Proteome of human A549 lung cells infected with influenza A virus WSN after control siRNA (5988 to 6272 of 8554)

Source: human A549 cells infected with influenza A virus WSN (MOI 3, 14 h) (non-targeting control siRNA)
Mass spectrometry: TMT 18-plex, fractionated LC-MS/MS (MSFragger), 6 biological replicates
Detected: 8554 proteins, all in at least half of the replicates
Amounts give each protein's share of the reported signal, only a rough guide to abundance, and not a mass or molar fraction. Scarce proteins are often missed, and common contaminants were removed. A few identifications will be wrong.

5988. COP1 (E3 ubiquitin-protein ligase COP1) [Q8NHY2]: 7.1 ppm
5989. NTHL1 (Endonuclease III-like protein 1) [P78549]: 7.1 ppm
5990. DDHD2 (Triacylglycerol hydrolase DDHD2) [O94830]: 7.1 ppm
5991. PUS3 (tRNA pseudouridine(38/39) synthase) [Q9BZE2]: 7.1 ppm
5992. PHF21A (PHD finger protein 21A) [Q96BD5]: 7.1 ppm
5993. LIN28B (Protein lin-28 homolog B) [Q6ZN17]: 7.1 ppm
5994. SRCIN1 (SRC kinase signaling inhibitor 1) [Q9C0H9]: 7.1 ppm
5995. BTBD2 (BTB/POZ domain-containing protein 2) [Q9BX70]: 7.1 ppm
5996. SASS6 (Spindle assembly abnormal protein 6 homolog) [Q6UVJ0]: 7.1 ppm
5997. NTS (Neurotensin/neuromedin N) [P30990]: 7.1 ppm
5998. GTF2A2 (Transcription initiation factor IIA subunit 2) [P52657]: 7.1 ppm
5999. ANKRD26 (Ankyrin repeat domain-containing protein 26) [Q9UPS8]: 7.1 ppm
6000. SLC41A3 (Solute carrier family 41 member 3) [Q96GZ6]: 7.1 ppm
6001. NECAP1 (Adaptin ear-binding coat-associated protein 1) [Q8NC96]: 7.1 ppm
6002. ZHX2 (Zinc fingers and homeoboxes protein 2) [Q9Y6X8]: 7.1 ppm
6003. CPEB2 (Cytoplasmic polyadenylation element-binding protein 2) [Q7Z5Q1]: 7.1 ppm
6004. MPV17L2 (Mpv17-like protein 2) [Q567V2]: 7.1 ppm
6005. MBP (Myelin basic protein) [P02686]: 7.1 ppm
6006. NOTCH3 (Neurogenic locus notch homolog protein 3) [Q9UM47]: 7.1 ppm
6007. BEND7 (BEN domain-containing protein 7) [Q8N7W2]: 7.1 ppm
6008. CDC45 (Cell division control protein 45 homolog) [O75419]: 7 ppm
6009. COPZ1 (Coatomer subunit zeta-1) [P61923]: 7 ppm
6010. CEP120 (Centrosomal protein of 120 kDa) [Q8N960]: 7 ppm
6011. GTF3A (Transcription factor IIIA) [Q92664]: 7 ppm
6012. MGRN1 (E3 ubiquitin-protein ligase MGRN1) [O60291]: 7 ppm
6013. SASH1 (SAM and SH3 domain-containing protein 1) [O94885]: 7 ppm
6014. CHST14 (Carbohydrate sulfotransferase 14) [Q8NCH0]: 7 ppm
6015. TBCK (TBC domain-containing protein kinase-like protein) [Q8TEA7]: 7 ppm
6016. EZH2 (Histone-lysine N-methyltransferase EZH2) [Q15910]: 7 ppm
6017. NFIB (Nuclear factor 1 B-type) [O00712]: 7 ppm
6018. ZNF219 (Zinc finger protein 219) [Q9P2Y4]: 7 ppm
6019. MICB (MHC class I polypeptide-related sequence B) [Q29980]: 7 ppm
6020. SBF2 (Myotubularin-related protein 13) [Q86WG5]: 7 ppm
6021. RAF1 (RAF proto-oncogene serine/threonine-protein kinase) [P04049]: 7 ppm
6022. TBC1D8 (TBC1 domain family member 8) [O95759]: 7 ppm
6023. N4BP1 (NEDD4-binding protein 1) [O75113]: 7 ppm
6024. AP4S1 (AP-4 complex subunit sigma-1) [Q9Y587]: 6.9 ppm
6025. SIKE1 (Suppressor of IKBKE 1) [Q9BRV8]: 6.9 ppm
6026. CCNA2 (Cyclin-A2) [P20248]: 6.9 ppm
6027. THUMPD2 (U6 snRNA (guanine-N(2))-methyltransferase THUMPD2) [Q9BTF0]: 6.9 ppm
6028. GOLPH3L (Golgi phosphoprotein 3-like) [Q9H4A5]: 6.9 ppm
6029. CCDC92 (Coiled-coil domain-containing protein 92) [Q53HC0]: 6.9 ppm
6030. OTUD6B (Deubiquitinase OTUD6B) [Q8N6M0]: 6.9 ppm
6031. METTL9 (Protein-L-histidine N-pros-methyltransferase) [Q9H1A3]: 6.9 ppm
6032. DHRS9 (Dehydrogenase/reductase SDR family member 9) [Q9BPW9]: 6.9 ppm
6033. LRIF1 (Ligand-dependent nuclear receptor-interacting factor 1) [Q5T3J3]: 6.9 ppm
6034. LPIN2 (Phosphatidate phosphatase LPIN2) [Q92539]: 6.9 ppm
6035. PARP9 (Protein mono-ADP-ribosyltransferase PARP9) [Q8IXQ6]: 6.9 ppm
6036. HNRNPA1L2 (Heterogeneous nuclear ribonucleoprotein A1-like 2) [Q32P51]: 6.9 ppm
6037. ARL14EP (ARL14 effector protein) [Q8N8R7]: 6.9 ppm
6038. RMC1 (Regulator of MON1-CCZ1 complex) [Q96DM3]: 6.9 ppm
6039. SENP7 (Sentrin-specific protease 7) [Q9BQF6]: 6.9 ppm
6040. STEAP1 (STEAP1 protein) [Q9UHE8]: 6.9 ppm
6041. RABIF (Guanine nucleotide exchange factor MSS4) [P47224]: 6.9 ppm
6042. POLR2F (DNA-directed RNA polymerases I, II, and III subunit RPABC2) [P61218]: 6.9 ppm
6043. WWC1 (Protein KIBRA) [Q8IX03]: 6.9 ppm
6044. BORCS8 (BLOC-1-related complex subunit 8) [Q96FH0]: 6.9 ppm
6045. RASEF (Ras and EF-hand domain-containing protein) [Q8IZ41]: 6.9 ppm
6046. FITM2 (Acyl-coenzyme A diphosphatase FITM2) [Q8N6M3]: 6.9 ppm
6047. COMMD4 (COMM domain-containing protein 4) [Q9H0A8]: 6.9 ppm
6048. TAF1D (TATA box-binding protein-associated factor RNA polymerase I subunit D) [Q9H5J8]: 6.9 ppm
6049. DMTN (Dematin) [Q08495]: 6.9 ppm
6050. ATG12 (Ubiquitin-like protein ATG12) [O94817]: 6.9 ppm
6051. ZBTB7A (Zinc finger and BTB domain-containing protein 7A) [O95365]: 6.8 ppm
6052. KLHL22 (Kelch-like protein 22) [Q53GT1]: 6.8 ppm
6053. ETV6 (Transcription factor ETV6) [P41212]: 6.8 ppm
6054. MB21D2 (Nucleotidyltransferase MB21D2) [Q8IYB1]: 6.8 ppm
6055. TIPIN (TIMELESS-interacting protein) [Q9BVW5]: 6.8 ppm
6056. PPP3CC (Serine/threonine-protein phosphatase 2B catalytic subunit gamma isoform) [P48454]: 6.8 ppm
6057. CRACD (Capping protein-inhibiting regulator of actin dynamics) [Q6ZU35]: 6.8 ppm
6058. SEC61A2 (Protein transport protein Sec61 subunit alpha isoform 2) [Q9H9S3]: 6.8 ppm
6059. NIN (Ninein) [Q8N4C6]: 6.8 ppm
6060. TUBB8 (Tubulin beta-8 chain) [Q3ZCM7]: 6.8 ppm
6061. CIB1 (Calcium and integrin-binding protein 1) [Q99828]: 6.8 ppm
6062. PCYOX1L (Prenylcysteine oxidase 1-like) [Q8NBM8]: 6.8 ppm
6063. SNX4 (Sorting nexin-4) [O95219]: 6.8 ppm
6064. CHML (Rab proteins geranylgeranyltransferase component A 2) [P26374]: 6.8 ppm
6065. SLC25A25 (Mitochondrial adenyl nucleotide antiporter SLC25A25) [Q6KCM7]: 6.8 ppm
6066. TNS4 (Tensin-4) [Q8IZW8]: 6.8 ppm
6067. C2orf42 (Uncharacterized protein C2orf42) [Q9NWW7]: 6.8 ppm
6068. MTMR14 (Phosphatidylinositol-3,5-bisphosphate 3-phosphatase MTMR14) [Q8NCE2]: 6.8 ppm
6069. NDUFV3 (NADH dehydrogenase [ubiquinone] flavoprotein 3, mitochondrial) [P56181]: 6.8 ppm
6070. JUND (Transcription factor JunD) [P17535]: 6.8 ppm
6071. MAP2 (Microtubule-associated protein 2) [P11137]: 6.8 ppm
6072. PDCD7 (Programmed cell death protein 7) [Q8N8D1]: 6.8 ppm
6073. FADD (FAS-associated death domain protein) [Q13158]: 6.7 ppm
6074. CORO2B (Coronin-2B) [Q9UQ03]: 6.7 ppm
6075. PLAU (Urokinase-type plasminogen activator) [P00749]: 6.7 ppm
6076. ENTPD6 (Ectonucleoside triphosphate diphosphohydrolase 6) [O75354]: 6.7 ppm
6077. WNK2 (Serine/threonine-protein kinase WNK2) [Q9Y3S1]: 6.7 ppm
6078. PTAR1 (Protein prenyltransferase alpha subunit repeat-containing protein 1) [Q7Z6K3]: 6.7 ppm
6079. CLN5 (Bis(monoacylglycero)phosphate synthase CLN5) [O75503]: 6.7 ppm
6080. BCAS3 (BCAS3 microtubule associated cell migration factor) [Q9H6U6]: 6.7 ppm
6081. BCLAF3 (BCLAF1 and THRAP3 family member 3) [A2AJT9]: 6.7 ppm
6082. SMYD4 (Protein-lysine N-methyltransferase SMYD4) [Q8IYR2]: 6.7 ppm
6083. MED30 (Mediator of RNA polymerase II transcription subunit 30) [Q96HR3]: 6.7 ppm
6084. RGS20 (Regulator of G-protein signaling 20) [O76081]: 6.7 ppm
6085. BCAS1 (Breast carcinoma-amplified sequence 1) [O75363]: 6.7 ppm
6086. POMGNT1 (Protein O-linked-mannose beta-1,2-N-acetylglucosaminyltransferase 1) [Q8WZA1]: 6.7 ppm
6087. PPP1R14A (Protein phosphatase 1 regulatory subunit 14A) [Q96A00]: 6.7 ppm
6088. ZDHHC6 (Palmitoyltransferase ZDHHC6) [Q9H6R6]: 6.7 ppm
6089. CRMP1 (Dihydropyrimidinase-related protein 1) [Q14194]: 6.7 ppm
6090. NUDT1 (Oxidized purine nucleoside triphosphate hydrolase) [P36639]: 6.7 ppm
6091. ZNF460 (Zinc finger protein 460) [Q14592]: 6.7 ppm
6092. COBL (Protein cordon-bleu) [O75128]: 6.7 ppm
6093. ZNF618 (Zinc finger protein 618) [Q5T7W0]: 6.7 ppm
6094. AREL1 (Apoptosis-resistant E3 ubiquitin protein ligase 1) [O15033]: 6.7 ppm
6095. LIPT2 (Octanoyl-[acyl-carrier-protein]:protein N-octanoyltransferase LIPT2, mitochondrial) [A6NK58]: 6.7 ppm
6096. SEC22A (Vesicle-trafficking protein SEC22a) [Q96IW7]: 6.7 ppm
6097. MKRN1 (E3 ubiquitin-protein ligase makorin-1) [Q9UHC7]: 6.7 ppm
6098. POGK (Pogo transposable element with KRAB domain) [Q9P215]: 6.6 ppm
6099. USP20 (Ubiquitin carboxyl-terminal hydrolase 20) [Q9Y2K6]: 6.6 ppm
6100. KBTBD11 (Kelch repeat and BTB domain-containing protein 11) [O94819]: 6.6 ppm
6101. AFF1 (AF4/FMR2 family member 1) [P51825]: 6.6 ppm
6102. FAM210A (Protein FAM210A) [Q96ND0]: 6.6 ppm
6103. ATG4B (Cysteine protease ATG4B) [Q9Y4P1]: 6.6 ppm
6104. DPH1 (2-(3-amino-3-carboxypropyl)histidine synthase subunit 1) [Q9BZG8]: 6.6 ppm
6105. STX16 (Syntaxin-16) [O14662]: 6.6 ppm
6106. MTARC1 (Mitochondrial amidoxime-reducing component 1) [Q5VT66]: 6.6 ppm
6107. RAB30 (Ras-related protein Rab-30) [Q15771]: 6.6 ppm
6108. TRIM41 (E3 ubiquitin-protein ligase TRIM41) [Q8WV44]: 6.6 ppm
6109. OMA1 (Metalloendopeptidase OMA1, mitochondrial) [Q96E52]: 6.6 ppm
6110. SZRD1 (SUZ RNA-binding domain-containing) [Q7Z422]: 6.6 ppm
6111. ABCD1 (ATP-binding cassette sub-family D member 1) [P33897]: 6.6 ppm
6112. SLC29A1 (Equilibrative nucleoside transporter 1) [Q99808]: 6.6 ppm
6113. PTRH1 (Peptidyl-tRNA hydrolase) [Q86Y79]: 6.6 ppm
6114. LYRM1 (LYR motif-containing protein 1) [O43325]: 6.6 ppm
6115. CCDC138 (Coiled-coil domain-containing protein 138) [Q96M89]: 6.6 ppm
6116. KRIT1 (Krev interaction trapped protein 1) [O00522]: 6.6 ppm
6117. NEURL4 (Neuralized-like protein 4) [Q96JN8]: 6.6 ppm
6118. TMEM104 (Transmembrane protein 104) [Q8NE00]: 6.6 ppm
6119. ABL1 (Tyrosine-protein kinase ABL1) [P00519]: 6.6 ppm
6120. TMEM135 (Transmembrane protein 135) [Q86UB9]: 6.6 ppm
6121. C5orf22 (UPF0489 protein C5orf22) [Q49AR2]: 6.6 ppm
6122. GET1 (Guided entry of tail-anchored proteins factor 1) [O00258]: 6.6 ppm
6123. TP53 (Cellular tumor antigen p53) [P04637]: 6.6 ppm
6124. Mgu (Uroporphyrinogen-III synthase) [P10746]: 6.6 ppm
6125. OSBPL1A (Oxysterol-binding protein-related protein 1) [Q9BXW6]: 6.6 ppm
6126. SIRT2 (NAD-dependent protein deacetylase sirtuin-2) [Q8IXJ6]: 6.6 ppm
6127. SLC25A16 (Solute carrier family 25 member 16) [P16260]: 6.5 ppm
6128. TMEM115 (Transmembrane protein 115) [Q12893]: 6.5 ppm
6129. SLC19A1 (Reduced folate transporter) [P41440]: 6.5 ppm
6130. TYMP (Thymidine phosphorylase) [P19971]: 6.5 ppm
6131. TONSL (Tonsoku-like protein) [Q96HA7]: 6.5 ppm
6132. SLC35D1 (Nucleotide sugar transporter SLC35D1) [Q9NTN3]: 6.5 ppm
6133. CD81 (CD81 antigen) [P60033]: 6.5 ppm
6134. UEVLD (Ubiquitin-conjugating enzyme E2 variant 3) [Q8IX04]: 6.5 ppm
6135. MASTL (Serine/threonine-protein kinase greatwall) [Q96GX5]: 6.5 ppm
6136. OTUD5 (OTU domain-containing protein 5) [Q96G74]: 6.5 ppm
6137. OXCT1 (Succinyl-CoA:3-ketoacid coenzyme A transferase 1, mitochondrial) [P55809]: 6.5 ppm
6138. ERN1 (Serine/threonine-protein kinase/endoribonuclease IRE1) [O75460]: 6.5 ppm
6139. ADGRG1 (Adhesion G-protein coupled receptor G1) [Q9Y653]: 6.5 ppm
6140. PCGF6 (Polycomb group RING finger protein 6) [Q9BYE7]: 6.5 ppm
6141. TYW3 (tRNA wybutosine-synthesizing protein 3 homolog) [Q6IPR3]: 6.5 ppm
6142. RBM41 (RNA-binding protein 41) [Q96IZ5]: 6.5 ppm
6143. PIGU (GPI-anchor transamidase component PIGU) [Q9H490]: 6.5 ppm
6144. IFT140 (Intraflagellar transport protein 140 homolog) [Q96RY7]: 6.5 ppm
6145. OBI1 (ORC ubiquitin ligase 1) [Q5W0B1]: 6.5 ppm
6146. LIAS (Lipoyl synthase, mitochondrial) [O43766]: 6.5 ppm
6147. YEATS2 (YEATS domain-containing protein 2) [Q9ULM3]: 6.5 ppm
6148. MBLAC2 (Acyl-coenzyme A thioesterase MBLAC2) [Q68D91]: 6.4 ppm
6149. RAB11FIP2 (Rab11 family-interacting protein 2) [Q7L804]: 6.4 ppm
6150. LAMA3 (Laminin subunit alpha-3) [Q16787]: 6.4 ppm
6151. HPS5 (BLOC-2 complex member HPS5) [Q9UPZ3]: 6.4 ppm
6152. TPST2 (Protein-tyrosine sulfotransferase 2) [O60704]: 6.4 ppm
6153. AHR (Aryl hydrocarbon receptor) [P35869]: 6.4 ppm
6154. ALKBH8 (tRNA (carboxymethyluridine(34)-5-O)-methyltransferase ALKBH8) [Q96BT7]: 6.4 ppm
6155. CGNL1 (Cingulin-like protein 1) [Q0VF96]: 6.4 ppm
6156. ENTPD5 (Nucleoside diphosphate phosphatase ENTPD5) [O75356]: 6.4 ppm
6157. AURKA (Aurora kinase A) [O14965]: 6.4 ppm
6158. POLD4 (DNA polymerase delta subunit 4) [Q9HCU8]: 6.4 ppm
6159. GSKIP (GSK3B-interacting protein) [Q9P0R6]: 6.4 ppm
6160. E2F4 (Transcription factor E2F4) [Q16254]: 6.4 ppm
6161. GKAP1 (G kinase-anchoring protein 1) [Q5VSY0]: 6.4 ppm
6162. NRM (Nurim) [Q8IXM6]: 6.4 ppm
6163. IFRD1 (Interferon-related developmental regulator 1) [O00458]: 6.4 ppm
6164. WWC3 (Protein WWC3) [Q9ULE0]: 6.4 ppm
6165. SPINDOC (Spindlin interactor and repressor of chromatin-binding protein) [Q9BUA3]: 6.4 ppm
6166. ORC6 (Origin recognition complex subunit 6) [Q9Y5N6]: 6.4 ppm
6167. PPP3CB (Serine/threonine-protein phosphatase 2B catalytic subunit beta isoform) [P16298]: 6.4 ppm
6168. VMA22 (Vacuolar ATPase assembly protein VMA22) [Q96NT0]: 6.4 ppm
6169. MRPS24 (Small ribosomal subunit protein uS3m) [Q96EL2]: 6.4 ppm
6170. MED10 (Mediator of RNA polymerase II transcription subunit 10) [Q9BTT4]: 6.4 ppm
6171. COL12A1 (Collagen alpha-1(XII) chain) [Q99715]: 6.4 ppm
6172. PRKAB1 (5'-AMP-activated protein kinase subunit beta-1) [Q9Y478]: 6.4 ppm
6173. JUN (Transcription factor Jun) [P05412]: 6.3 ppm
6174. HOMER1 (Homer protein homolog 1) [Q86YM7]: 6.3 ppm
6175. HLA-B (HLA class I histocompatibility antigen, B alpha chain) [P01889]: 6.3 ppm
6176. KBTBD4 (Kelch repeat and BTB domain-containing protein 4) [Q9NVX7]: 6.3 ppm
6177. SNCG (Gamma-synuclein) [O76070]: 6.3 ppm
6178. TGFB2 (Transforming growth factor beta-2 proprotein) [P61812]: 6.3 ppm
6179. RNASEH2A (Ribonuclease H2 subunit A) [O75792]: 6.3 ppm
6180. RP9 (Retinitis pigmentosa 9 protein) [Q8TA86]: 6.3 ppm
6181. TPRN (Taperin) [Q4KMQ1]: 6.3 ppm
6182. CLCN6 (H(+)/Cl(-) exchange transporter 6) [P51797]: 6.3 ppm
6183. AGFG2 (Arf-GAP domain and FG repeat-containing protein 2) [O95081]: 6.3 ppm
6184. KIAA1191 (Putative monooxygenase p33MONOX) [Q96A73]: 6.3 ppm
6185. MT-ATP8 (ATP synthase F(0) complex subunit 8) [P03928]: 6.3 ppm
6186. GRAMD4 (GRAM domain-containing protein 4) [Q6IC98]: 6.3 ppm
6187. TMEM161B (Transmembrane protein 161B) [Q8NDZ6]: 6.3 ppm
6188. PHF12 (PHD finger protein 12) [Q96QT6]: 6.3 ppm
6189. AKAP11 (A-kinase anchor protein 11) [Q9UKA4]: 6.3 ppm
6190. MST1R (Macrophage-stimulating protein receptor) [Q04912]: 6.3 ppm
6191. OGFOD3 (2-oxoglutarate and iron-dependent oxygenase domain-containing protein 3) [Q6PK18]: 6.3 ppm
6192. CBL (E3 ubiquitin-protein ligase CBL) [P22681]: 6.3 ppm
6193. ERF (ETS domain-containing transcription factor ERF) [P50548]: 6.3 ppm
6194. C9orf85 (Uncharacterized protein C9orf85) [Q96MD7]: 6.3 ppm
6195. RHOQ (Rho-related GTP-binding protein RhoQ) [P17081]: 6.2 ppm
6196. SELENOK (Selenoprotein K) [Q9Y6D0]: 6.2 ppm
6197. YIF1A (Protein YIF1A) [O95070]: 6.2 ppm
6198. KIAA0753 (Protein moonraker) [Q2KHM9]: 6.2 ppm
6199. CCDC97 (Coiled-coil domain-containing protein 97) [Q96F63]: 6.2 ppm
6200. ADAT1 (tRNA-specific adenosine deaminase 1) [Q9BUB4]: 6.2 ppm
6201. SCYL3 (Protein-associating with the carboxyl-terminal domain of ezrin) [Q8IZE3]: 6.2 ppm
6202. GMIP (GEM-interacting protein) [Q9P107]: 6.2 ppm
6203. ANAPC16 (Anaphase-promoting complex subunit 16) [Q96DE5]: 6.2 ppm
6204. ARF1 (ADP-ribosylation factor 1) [P84077]: 6.2 ppm
6205. HAUS2 (HAUS augmin-like complex subunit 2) [Q9NVX0]: 6.2 ppm
6206. ITFG1 (T-cell immunomodulatory protein) [Q8TB96]: 6.2 ppm
6207. TMED8 (Protein TMED8) [Q6PL24]: 6.2 ppm
6208. DXO (Decapping and exoribonuclease protein) [O77932]: 6.2 ppm
6209. ANKRD44 (Serine/threonine-protein phosphatase 6 regulatory ankyrin repeat subunit B) [Q8N8A2]: 6.2 ppm
6210. BCAT1 (Branched-chain-amino-acid aminotransferase, cytosolic) [P54687]: 6.2 ppm
6211. DHRS13 (Dehydrogenase/reductase SDR family member 13) [Q6UX07]: 6.2 ppm
6212. UFM1 (Ubiquitin-fold modifier 1) [P61960]: 6.2 ppm
6213. FAM8A1 (Protein FAM8A1) [Q9UBU6]: 6.2 ppm
6214. IRF5 (Interferon regulatory factor 5) [Q13568]: 6.2 ppm
6215. TMEM259 (Membralin) [Q4ZIN3]: 6.2 ppm
6216. NOVA1 (RNA-binding protein Nova-1) [P51513]: 6.2 ppm
6217. ARL6IP6 (ADP-ribosylation factor-like protein 6-interacting protein 6) [Q8N6S5]: 6.2 ppm
6218. SLC20A1 (Sodium-dependent phosphate transporter 1) [Q8WUM9]: 6.2 ppm
6219. PPP1R35 (Protein phosphatase 1 regulatory subunit 35) [Q8TAP8]: 6.2 ppm
6220. CEP192 (Centrosomal protein of 192 kDa) [Q8TEP8]: 6.2 ppm
6221. RXRB (Retinoic acid receptor RXR-beta) [P28702]: 6.2 ppm
6222. XPO6 (Exportin-6) [Q96QU8]: 6.2 ppm
6223. MYBL2 (Myb-related protein B) [P10244]: 6.2 ppm
6224. SHKBP1 (SH3KBP1-binding protein 1) [Q8TBC3]: 6.1 ppm
6225. FAM118B (Protein FAM118B) [Q9BPY3]: 6.1 ppm
6226. TYMS (Thymidylate synthase) [P04818]: 6.1 ppm
6227. CTSH (Pro-cathepsin H) [P09668]: 6.1 ppm
6228. RAB39B (Ras-related protein Rab-39B) [Q96DA2]: 6.1 ppm
6229. DENND4A (C-myc promoter-binding protein) [Q7Z401]: 6.1 ppm
6230. BRCA1 (Breast cancer type 1 susceptibility protein) [P38398]: 6.1 ppm
6231. MAPK14 (Mitogen-activated protein kinase 14) [Q16539]: 6.1 ppm
6232. INO80D (INO80 complex subunit D) [Q53TQ3]: 6.1 ppm
6233. LRRC49 (Leucine-rich repeat-containing protein 49) [Q8IUZ0]: 6.1 ppm
6234. FAM120B (Constitutive coactivator of peroxisome proliferator-activated receptor gamma) [Q96EK7]: 6.1 ppm
6235. PLPP6 (Polyisoprenoid diphosphate/phosphate phosphohydrolase PLPP6) [Q8IY26]: 6.1 ppm
6236. STXBP5 (Syntaxin-binding protein 5) [Q5T5C0]: 6.1 ppm
6237. DSTYK (Dual serine/threonine and tyrosine protein kinase) [Q6XUX3]: 6.1 ppm
6238. ZSCAN21 (Zinc finger and SCAN domain-containing protein 21) [Q9Y5A6]: 6.1 ppm
6239. PTPRD (Receptor-type tyrosine-protein phosphatase delta) [P23468]: 6.1 ppm
6240. ZDHHC18 (Palmitoyltransferase ZDHHC18) [Q9NUE0]: 6.1 ppm
6241. PPM1H (Protein phosphatase 1H) [Q9ULR3]: 6.1 ppm
6242. TAX1BP3 (Tax1-binding protein 3) [O14907]: 6.1 ppm
6243. KIAA1143 (Uncharacterized protein KIAA1143) [Q96AT1]: 6.1 ppm
6244. RNF14 (E3 ubiquitin-protein ligase RNF14) [Q9UBS8]: 6.1 ppm
6245. YIPF6 (Protein YIPF6) [Q96EC8]: 6.1 ppm
6246. DYNLT1 (Dynein light chain Tctex-type 1) [P63172]: 6.1 ppm
6247. PGGT1B (Geranylgeranyl transferase type-1 subunit beta) [P53609]: 6.1 ppm
6248. TBC1D10A (TBC1 domain family member 10A) [Q9BXI6]: 6.1 ppm
6249. CLTCL1 (Clathrin heavy chain 2) [P53675]: 6.1 ppm
6250. SEZ6L2 (Seizure 6-like protein 2) [Q6UXD5]: 6.1 ppm
6251. FIGN (Fidgetin) [Q5HY92]: 6.1 ppm
6252. HDAC6 (Protein deacetylase HDAC6) [Q9UBN7]: 6.1 ppm
6253. IRS2 (Insulin receptor substrate 2) [Q9Y4H2]: 6.1 ppm
6254. MFAP3 (Microfibril-associated glycoprotein 3) [P55082]: 6.1 ppm
6255. PCTP (Phosphatidylcholine transfer protein) [Q9UKL6]: 6 ppm
6256. SYT6 (Synaptotagmin-6) [Q5T7P8]: 6 ppm
6257. ICAM1 (Intercellular adhesion molecule 1) [P05362]: 6 ppm
6258. CEP41 (Centrosomal protein of 41 kDa) [Q9BYV8]: 6 ppm
6259. MLLT1 (Protein ENL) [Q03111]: 6 ppm
6260. ARRDC1 (Arrestin domain-containing protein 1) [Q8N5I2]: 6 ppm
6261. STN1 (CST complex subunit STN1) [Q9H668]: 6 ppm
6262. PLA2G12A (Group XIIA secretory phospholipase A2) [Q9BZM1]: 6 ppm
6263. ARHGAP39 (Rho GTPase-activating protein 39) [Q9C0H5]: 6 ppm
6264. RIN3 (Ras and Rab interactor 3) [Q8TB24]: 6 ppm
6265. DENND1A (DENN domain-containing protein 1A) [Q8TEH3]: 6 ppm
6266. TBCEL (Tubulin-specific chaperone cofactor E-like protein) [Q5QJ74]: 6 ppm
6267. PPIC (Peptidyl-prolyl cis-trans isomerase C) [P45877]: 6 ppm
6268. FAM161A (Protein FAM161A) [Q3B820]: 6 ppm
6269. ATF3 (Cyclic AMP-dependent transcription factor ATF-3) [P18847]: 6 ppm
6270. NUDT8 (Mitochondrial coenzyme A diphosphatase NUDT8) [Q8WV74]: 6 ppm
6271. HOGA1 (4-hydroxy-2-oxoglutarate aldolase, mitochondrial) [Q86XE5]: 6 ppm
6272. ZBTB14 (Zinc finger and BTB domain-containing protein 14) [O43829]: 6 ppm